Bacteroides thetaiotaomicron BT_2833, Endonuclease/exonuclease/phosphatase-like protein

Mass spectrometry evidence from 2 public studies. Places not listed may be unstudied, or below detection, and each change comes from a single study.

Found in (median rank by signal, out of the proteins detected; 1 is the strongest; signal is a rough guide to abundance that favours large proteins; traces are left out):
cultured cells  rank 1500 of 2200 (1 study)

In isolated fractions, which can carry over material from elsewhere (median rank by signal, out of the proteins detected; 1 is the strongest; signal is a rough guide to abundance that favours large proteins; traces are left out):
cultured cells, membranes  rank 860 of 3200 (1 study)

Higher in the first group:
whole cells of Bacteroides thetaiotaomicron VPI-5482; BT1221 (G6PDH) deletion vs wild type: 1.5-fold (n=6)